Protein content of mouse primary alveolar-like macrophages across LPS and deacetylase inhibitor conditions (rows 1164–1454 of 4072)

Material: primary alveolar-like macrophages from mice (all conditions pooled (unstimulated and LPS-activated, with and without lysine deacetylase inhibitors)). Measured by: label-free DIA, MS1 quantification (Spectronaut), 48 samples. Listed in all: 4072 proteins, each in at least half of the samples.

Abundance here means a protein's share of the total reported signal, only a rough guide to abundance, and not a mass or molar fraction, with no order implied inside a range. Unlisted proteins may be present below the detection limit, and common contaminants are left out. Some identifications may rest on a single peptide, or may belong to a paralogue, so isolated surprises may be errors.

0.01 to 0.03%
- Abce1 ATP-binding cassette sub-family E member 1 [P61222]
- Abi3 ABI gene family member 3 [Q8BYZ1]
- Abracl Costars family protein ABRACL [Q4KML4]
- Acadm Medium-chain specific acyl-CoA dehydrogenase, mitochondrial [P45952]
- Acat2 Acetyl-CoA acetyltransferase, cytosolic [Q8CAY6]
- Acin1 Apoptotic chromatin condensation inducer in the nucleus [Q9JIX8]
- Acsl1 Long-chain-fatty-acid--CoA ligase 1 [P41216]
- Adar Double-stranded RNA-specific adenosine deaminase [Q99MU3]
- Adprh ADP-ribosylhydrolase ARH1 [P54923]
- Ahctf1 Protein ELYS [Q8CJF7]
- Ahsa1 Activator of 90 kDa heat shock protein ATPase homolog 1 [Q8BK64]
- Aimp2 Aminoacyl tRNA synthase complex-interacting multifunctional protein 2 [Q8R010]
- Ak3 GTP:AMP phosphotransferase AK3, mitochondrial [Q9WTP7]
- Aldh3b1 Aldehyde dehydrogenase family 3 member B1 [Q80VQ0]
- Alg5 Dolichyl-phosphate beta-glucosyltransferase [Q9DB25]
- Alkbh5 RNA demethylase ALKBH5 [Q3TSG4]
- Arhgap1 Rho GTPase-activating protein 1 [Q5FWK3]
- Arhgap27 Rho GTPase-activating protein 27 [A2AB59]
- Arhgap45 Rho GTPase-activating protein 45 [Q3TBD2]
- Arl6ip1 ADP-ribosylation factor-like protein 6-interacting protein 1 [Q9JKW0]
- Armc1 Armadillo repeat-containing protein 1 [Q9D7A8]
- Asph Aspartyl/asparaginyl beta-hydroxylase [Q8BSY0]
- Atg3 Ubiquitin-like-conjugating enzyme ATG3 [Q9CPX6]
- Atp5mk ATP synthase F(0) complex subunit k, mitochondrial [Q78IK2]
- Atp6v0a1 V-type proton ATPase 116 kDa subunit a 1 [Q9Z1G4]
- Bola1 BolA-like protein 1 [Q9D8S9]
- Borcs7 BLOC-1-related complex subunit 7 [Q9CRC6]
- Bst2 Bone marrow stromal antigen 2 [Q8R2Q8]
- Cad Multifunctional protein CAD [B2RQC6]
- Calm1/Calm2/Calm3 Calmodulin-1 [P0DP26]
- Calu Calumenin [O35887]
- Capn1 Calpain-1 catalytic subunit [O35350]
- Capns1 Calpain small subunit 1 [O88456]
- Cbr1 Carbonyl reductase [NADPH] 1 [P48758]
- Ccdc124 Coiled-coil domain-containing protein 124 [Q9D8X2]
- Ccs Copper chaperone for superoxide dismutase [Q9WU84]
- Cd300a CMRF35-like molecule 8 [Q6SJQ0]
- Cd99 CD99 antigen [Q8VCN6]
- Celf2 CUGBP Elav-like family member 2 [Q9Z0H4]
- Chaf1a Chromatin assembly factor 1 subunit A [Q9QWF0]
- Chchd6 MICOS complex subunit Mic25 [Q91VN4]
- Chmp5 Charged multivesicular body protein 5 [Q9D7S9]
- Cnpy2 Protein canopy homolog 2 [Q9QXT0]
- Coa5 Cytochrome c oxidase assembly factor 5 [Q99M07]
- Commd2 COMM domain-containing protein 2 [Q8BXC6]
- Commd3 COMM domain-containing protein 3 [Q63829]
- Comtd1 Catechol O-methyltransferase domain-containing protein 1 [Q8BIG7]
- Copb1 Coatomer subunit beta [Q9JIF7]
- Cops4 COP9 signalosome complex subunit 4 [O88544]
- Coro2a Coronin-2A [Q8C0P5]
- Cpsf3 Cleavage and polyadenylation specificity factor subunit 3 [Q9QXK7]
- Creg1 Protein CREG1 [O88668]
- Crk Adapter molecule crk [Q64010]
- Csk Tyrosine-protein kinase CSK [P41241]
- Csnk2a1 Casein kinase II subunit alpha [Q60737]
- Cst3 Cystatin-C [P21460]
- Ctps1 CTP synthase 1 [P70698]
- Ctps2 CTP synthase 2 [P70303]
- Cul5 Cullin-5 [Q9D5V5]
- Cyth4 Cytohesin-4 [Q80YW0]
- Dcps m7GpppX diphosphatase [Q9DAR7]
- Ddb1 DNA damage-binding protein 1 [Q3U1J4]
- Decr1 2,4-dienoyl-CoA reductase [(3E)-enoyl-CoA-producing], mitochondrial [Q9CQ62]
- Dhcr7 7-dehydrocholesterol reductase [O88455]
- Dhfr Dihydrofolate reductase [P00375]
- Dnajc8 DnaJ homolog subfamily C member 8 [Q6NZB0]
- Dnmt1 DNA (cytosine-5)-methyltransferase 1 [P13864]
- Dok3 Docking protein 3 [Q9QZK7]
- Drg1 Developmentally-regulated GTP-binding protein 1 [P32233]
- Dtx3l E3 ubiquitin-protein ligase DTX3L [Q3UIR3]
- Ech1 Delta(3,5)-Delta(2,4)-dienoyl-CoA isomerase, mitochondrial [O35459]
- Eea1 Early endosome antigen 1 [Q8BL66]
- Eepd1 Endonuclease/exonuclease/phosphatase family domain-containing protein 1 [Q3TGW2]
- Ehd4 EH domain-containing protein 4 [Q9EQP2]
- Eif2b1 Translation initiation factor eIF2B subunit alpha [Q99LC8]
- Eif3k Eukaryotic translation initiation factor 3 subunit K [Q9DBZ5]
- Emc6 ER membrane protein complex subunit 6 [Q9CQW0]
- Epb41l2 Band 4.1-like protein 2 [O70318]
- Erap1 Endoplasmic reticulum aminopeptidase 1 [Q9EQH2]
- Ewsr1 RNA-binding protein EWS [Q61545]
- FAM120A Constitutive coactivator of PPAR-gamma-like protein 1 [Q6A0A9]
- Fam219b Protein FAM219B [Q14DQ1]
- Fkbp15 FK506-binding protein 15 [Q6P9Q6]
- Fkbp8 Peptidyl-prolyl cis-trans isomerase FKBP8 [O35465]
- Fpr2 Formyl peptide receptor 2 [O88536]
- Fxr1 RNA-binding protein FXR1 [Q61584]
- Gadd45gip1 Large ribosomal subunit protein mL64 [Q9CR59]
- Galk2 N-acetylgalactosamine kinase [Q68FH4]
- Gapvd1 GTPase-activating protein and VPS9 domain-containing protein 1 [Q6PAR5]
- Gart Trifunctional purine biosynthetic protein adenosine-3 [Q64737]
- Gcdh Glutaryl-CoA dehydrogenase, mitochondrial [Q60759]
- Gcsh Glycine cleavage system H protein, mitochondrial [Q91WK5]
- Gde1 Glycerophosphodiester phosphodiesterase 1 [Q9JL56]
- Gfer FAD-linked sulfhydryl oxidase ALR [P56213]
- Gipc1 PDZ domain-containing protein GIPC1 [Q9Z0G0]
- Git2 ARF GTPase-activating protein GIT2 [Q9JLQ2]
- Glul Glutamine synthetase [P15105]
- Gnai3 Guanine nucleotide-binding protein G(i) subunit alpha-3 [Q9DC51]
- Golm1 Golgi membrane protein 1 [Q91XA2]
- Gpd2 Glycerol-3-phosphate dehydrogenase, mitochondrial [Q64521]
- Gtf2f1 General transcription factor IIF subunit 1 [Q3THK3]
- Gyg1 Glycogenin-1 [Q9R062]
- Hadh Hydroxyacyl-coenzyme A dehydrogenase, mitochondrial [Q61425]
- Helb DNA helicase B [Q6NVF4]
- Hibadh 3-hydroxyisobutyrate dehydrogenase, mitochondrial [Q99L13]
- Hk1 Hexokinase-1 [P17710]
- Hk3 Hexokinase-3 [Q3TRM8]
- Hmox1 Heme oxygenase 1 [P14901]
- Hnrnpll Heterogeneous nuclear ribonucleoprotein L-like [Q921F4]
- Hnrnpul1 Heterogeneous nuclear ribonucleoprotein U-like protein 1 [Q8VDM6]
- Hook1 Protein Hook homolog 1 [Q8BIL5]
- Hsd17b11 Estradiol 17-beta-dehydrogenase 11 [Q9EQ06]
- Inca1 Protein INCA1 [Q6PKN7]
- Ipo7 Importin-7 [Q9EPL8]
- Irf2bp2 Interferon regulatory factor 2-binding protein 2 [E9Q1P8]
- Irgm1 Immunity-related GTPase family M protein 1 [Q60766]
- Isca2 Iron-sulfur cluster assembly 2 homolog, mitochondrial [Q9DCB8]
- Isyna1 Inositol-3-phosphate synthase 1 [Q9JHU9]
- Itgam Integrin alpha-M [P05555]
- Kpna1 Importin subunit alpha-5 [Q60960]
- Kri1 Protein KRI1 homolog [Q8VDQ9]
- Lamp2 Lysosome-associated membrane glycoprotein 2 [P17047]
- Lap3 Cytosol aminopeptidase [Q9CPY7]
- Larp4 La-related protein 4 [Q8BWW4]
- Larp7 La-related protein 7 [Q05CL8]
- Lbr Delta(14)-sterol reductase LBR [Q3U9G9]
- Lig1 DNA ligase 1 [P37913]
- Lin7c Protein lin-7 homolog C [O88952]
- Lonp1 Lon protease homolog, mitochondrial [Q8CGK3]
- Lrch1 Leucine-rich repeat and calponin homology domain-containing protein 1 [P62046]
- Lrmda Leucine-rich melanocyte differentiation-associated protein [Q9D9B4]
- Lsm8 U6 snRNA-associated Sm-like protein LSm8 [Q6ZWM4]
- Lta4h Leukotriene A-4 hydrolase [P24527]
- Luc7l3 Luc7-like protein 3 [Q5SUF2]
- Ly6c2 Lymphocyte antigen 6C2 [P0CW03]
- Lyar Cell growth-regulating nucleolar protein [Q08288]
- Maco1 Macoilin [Q7TQE6]
- Map1lc3b Microtubule-associated protein 1 light chain 3 beta [Q9CQV6]
- Map2k4 Dual specificity mitogen-activated protein kinase kinase 4 [P47809]
- Mavs Mitochondrial antiviral-signaling protein [Q8VCF0]
- Mcrip1 Mapk-regulated corepressor-interacting protein 1 [Q3UGS4]
- Mecr Enoyl-[acyl-carrier-protein] reductase, mitochondrial [Q9DCS3]
- Mogs Mannosyl-oligosaccharide glucosidase [Q80UM7]
- Mpp1 55 kDa erythrocyte membrane protein [P70290]
- Mre11 Double-strand break repair protein MRE11 [Q61216]
- Mrfap1 MORF4 family-associated protein 1 [Q9CQL7]
- Mrpl2 Large ribosomal subunit protein uL2m [Q9D773]
- Mrpl21 Large ribosomal subunit protein bL21m [Q9D1N9]
- Mrpl24 Large ribosomal subunit protein uL24m [Q9CQ06]
- Mrpl43 Large ribosomal subunit protein mL43 [Q99N89]
- Mrpl50 Large ribosomal subunit protein mL50 [Q8VDT9]
- Mtrex Exosome RNA helicase MTR4 [Q9CZU3]
- Mycbp c-Myc-binding protein [Q9EQS3]
- Mydgf Myeloid-derived growth factor [Q9CPT4]
- Nae1 NEDD8-activating enzyme E1 regulatory subunit [Q8VBW6]
- Nap1l1 Nucleosome assembly protein 1-like 1 [P28656]
- Napg Gamma-soluble NSF attachment protein [Q9CWZ7]
- Ncapd2 Condensin complex subunit 1 [Q8K2Z4]
- Ncf4 Neutrophil cytosol factor 4 [P97369]
- Ncstn Nicastrin [P57716]
- Ndufaf2 NADH dehydrogenase [ubiquinone] 1 alpha subcomplex assembly factor 2 [Q59J78]
- Ndufb11 NADH dehydrogenase [ubiquinone] 1 beta subcomplex subunit 11, mitochondrial [O09111]
- Ndufb2 NADH dehydrogenase [ubiquinone] 1 beta subcomplex subunit 2, mitochondrial [Q9CPU2]
- Nectin2 Nectin-2 [P32507]
- Nfkb2 Nuclear factor NF-kappa-B p100 subunit [Q9WTK5]
- Nmral1 NmrA-like family domain-containing protein 1 [Q8K2T1]
- Nop16 Nucleolar protein 16 [Q9CPT5]
- Npl N-acetylneuraminate lyase [Q9DCJ9]
- Npm3 Nucleoplasmin-3 [Q9CPP0]
- Nptn Neuroplastin [P97300]
- Nras GTPase NRas [P08556]
- Nsl1 Kinetochore-associated protein NSL1 homolog [Q8K305]
- Nudt21 Cleavage and polyadenylation specificity factor subunit 5 [Q9CQF3]
- Nudt9 ADP-ribose pyrophosphatase, mitochondrial [Q8BVU5]
- Nup43 Nucleoporin Nup43 [P59235]
- Nup93 Nuclear pore complex protein Nup93 [Q8BJ71]
- Ociad1 OCIA domain-containing protein 1 [Q9CRD0]
- Parp10 Protein mono-ADP-ribosyltransferase PARP10 [Q8CIE4]
- Pcbd2 Pterin-4-alpha-carbinolamine dehydratase 2 [Q9CZL5]
- Pclaf PCNA-associated factor [Q9CQX4]
- Pih1d1 PIH1 domain-containing protein 1 [Q9CQJ2]
- Pik3ap1 Phosphoinositide 3-kinase adapter protein 1 [Q9EQ32]
- Pilra Paired immunoglobulin-like type 2 receptor alpha [Q2YFS3]
- Pitpnb Phosphatidylinositol transfer protein beta isoform [P53811]
- Pkn1 Serine/threonine-protein kinase N1 [P70268]
- Pld4 5'-3' exonuclease PLD4 [Q8BG07]
- Plscr1 Phospholipid scramblase 1 [Q9JJ00]
- Pnn Pinin [O35691]
- Pnpt1 Polyribonucleotide nucleotidyltransferase 1, mitochondrial [Q8K1R3]
- Ppp1cc Serine/threonine-protein phosphatase PP1-gamma catalytic subunit [P63087]
- Ppp6c Serine/threonine-protein phosphatase 6 catalytic subunit [Q9CQR6]
- Prkaca cAMP-dependent protein kinase catalytic subunit alpha [P05132]
- Prkar2a cAMP-dependent protein kinase type II-alpha regulatory subunit [P12367]
- Prpf4 U4/U6 small nuclear ribonucleoprotein Prp4 [Q9DAW6]
- Prps2 Ribose-phosphate pyrophosphokinase 2 [Q9CS42]
- Psmb1 Proteasome subunit beta type-1 [O09061]
- Psmd1 26S proteasome non-ATPase regulatory subunit 1 [Q3TXS7]
- Psmd10 26S proteasome non-ATPase regulatory subunit 10 [Q9Z2X2]
- Psmd6 26S proteasome non-ATPase regulatory subunit 6 [Q99JI4]
- Psmd8 26S proteasome non-ATPase regulatory subunit 8 [Q9CX56]
- Ptpa Serine/threonine-protein phosphatase 2A activator [P58389]
- Ptpn18 Tyrosine-protein phosphatase non-receptor type 18 [Q61152]
- Pygl Glycogen phosphorylase, liver form [Q9ET01]
- Q8WUR0 Protein C19orf12 homolog
- Rab6a Ras-related protein Rab-6A [P35279]
- Rbm17 Splicing factor 45 [Q8JZX4]
- Rbm25 RNA-binding protein 25 [B2RY56]
- Rbm27 RNA-binding protein 27 [Q5SFM8]
- Relb Transcription factor RelB [Q04863]
- Rexo2 Oligoribonuclease, mitochondrial [Q9D8S4]
- Rfc2 Replication factor C subunit 2 [Q9WUK4]
- Rnf168 E3 ubiquitin-protein ligase RNF168 [Q80XJ2]
- Rnpep Aminopeptidase B [Q8VCT3]
- Rnps1 RNA-binding protein with serine-rich domain 1 [Q99M28]
- Rps6ka3 Ribosomal protein S6 kinase alpha-3 [P18654]
- Rps7 Small ribosomal subunit protein eS7 [P62082]
- Rsl1d1 Ribosomal L1 domain-containing protein 1 [Q8BVY0]
- Rtn3 Reticulon-3 [Q9ES97]
- RTRAF RNA transcription, translation and transport factor protein [Q9CQE8]
- Rufy1 RUN and FYVE domain-containing protein 1 [Q8BIJ7]
- Sae1 SUMO-activating enzyme subunit 1 [Q9R1T2]
- Saraf Store-operated calcium entry-associated regulatory factor [Q8R3Q0]
- Sars1 Serine--tRNA ligase, cytoplasmic [P26638]
- Sdcbp Syntenin-1 [O08992]
- Sdha Succinate dehydrogenase [ubiquinone] flavoprotein subunit, mitochondrial [Q8K2B3]
- Sec22b Vesicle-trafficking protein SEC22b [O08547]
- Sec23b Protein transport protein Sec23B [Q9D662]
- Sec61b Protein transport protein Sec61 subunit beta [Q9CQS8]
- Selenbp1 Methanethiol oxidase [P17563]
- Set Protein SET [Q9EQU5]
- Sf3a3 Splicing factor 3A subunit 3 [Q9D554]
- Sf3b3 Splicing factor 3B subunit 3 [Q921M3]
- Slc66a2 Solute carrier family 66 member 2 [Q80XM9]
- Smc4 Structural maintenance of chromosomes protein 4 [Q8CG47]
- Snrnp200 U5 small nuclear ribonucleoprotein 200 kDa helicase [Q6P4T2]
- Snrnp27 U4/U6.U5 small nuclear ribonucleoprotein 27 kDa protein [Q8K194]
- Snrpc U1 small nuclear ribonucleoprotein C [Q62241]
- Snrpd1 Small nuclear ribonucleoprotein Sm D1 [P62315]
- Snrpf Small nuclear ribonucleoprotein F [P62307]
- Snw1 SNW domain-containing protein 1 [Q9CSN1]
- Snx4 Sorting nexin-4 [Q91YJ2]
- Snx6 Sorting nexin-6 [Q6P8X1]
- Sod1 Superoxide dismutase [Cu-Zn] [P08228]
- Sort1 Sortilin [Q6PHU5]
- Ssbp1 Single-stranded DNA-binding protein, mitochondrial [Q9CYR0]
- Sumf1 Formylglycine-generating enzyme [Q8R0F3]
- Tbc1d22a TBC1 domain family member 22A [Q8R5A6]
- Thoc1 THO complex subunit 1 [Q8R3N6]
- Tia1 Cytotoxic granule associated RNA binding protein TIA1 [P52912]
- Tmed9 Transmembrane emp24 domain-containing protein 9 [Q99KF1]
- Tollip Toll-interacting protein [Q9QZ06]
- Tomm34 Mitochondrial import receptor subunit TOM34 [Q9CYG7]
- Trip10 Cdc42-interacting protein 4 [Q8CJ53]
- Trpv2 Transient receptor potential cation channel subfamily V member 2 [Q9WTR1]
- Tubb6 Tubulin beta-6 chain [Q922F4]
- Tubg1/Tubg2 Tubulin gamma-1 chain [P83887]
- Ube2c Ubiquitin-conjugating enzyme E2 C [Q9D1C1]
- Ubl5 Ubiquitin-like protein 5 [Q9EPV8]
- Ubr2 E3 ubiquitin-protein ligase UBR2 [Q6WKZ8]
- Ufd1 Ubiquitin recognition factor in ER-associated degradation protein 1 [P70362]
- Ufm1 Ubiquitin-fold modifier 1 [P61961]
- Upp1 Uridine phosphorylase 1 [P52624]
- Uqcrq Cytochrome b-c1 complex subunit 8 [Q9CQ69]
- Urb1 Nucleolar pre-ribosomal-associated protein 1 [Q571H0]
- Vbp1 Prefoldin subunit 3 [P61759]
- Wars1 Tryptophan--tRNA ligase, cytoplasmic [P32921]
- Wbp11 WW domain-binding protein 11 [Q923D5]
- Wdr77 Methylosome protein WDR77 [Q99J09]
- Xrn2 5'-3' exoribonuclease 2 [Q9DBR1]
- Znf207 BUB3-interacting and GLEBS motif-containing protein ZNF207 [Q9JMD0]
- Znf638 Zinc finger protein 638 [Q61464]
- Znhit6 Box C/D snoRNA protein 1 [Q3UFB2]
- Zpr1 Zinc finger protein ZPR1 [Q62384]

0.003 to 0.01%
- Abcd2 ATP-binding cassette sub-family D member 2 [Q61285]
- Apool MICOS complex subunit Mic27 [Q78IK4]
- Eef1e1 Eukaryotic translation elongation factor 1 epsilon-1 [Q9D1M4]
- Ei24 Etoposide-induced protein 2.4 [Q61070]
- Exosc8 Exosome complex component RRP43 [Q9D753]
- Hspa2 Heat shock-related 70 kDa protein 2 [P17156]
- Kynu Kynureninase [Q9CXF0]
- Mrpl45 Large ribosomal subunit protein mL45 [Q9D0Q7]
- Nup98 Nuclear pore complex protein Nup98-Nup96 [Q6PFD9]
- Paip2b/Paip2 Polyadenylate-binding protein-interacting protein 2B [Q91W45]
- Pold3 DNA polymerase delta subunit 3 [Q9EQ28]
- Psmd9 26S proteasome non-ATPase regulatory subunit 9 [Q9CR00]
- Rnaseh2a Ribonuclease H2 subunit A [Q9CWY8]
- Tjp2 Tight junction protein 2 [Q9Z0U1]
- Tmsb10 Thymosin beta-10 [Q6ZWY8]
- Trim25 E3 ubiquitin/ISG15 ligase TRIM25 [Q61510]
- Ube2a Ubiquitin-conjugating enzyme E2 A [Q9Z255]
- Ufc1 Ubiquitin-fold modifier-conjugating enzyme 1 [Q9CR09]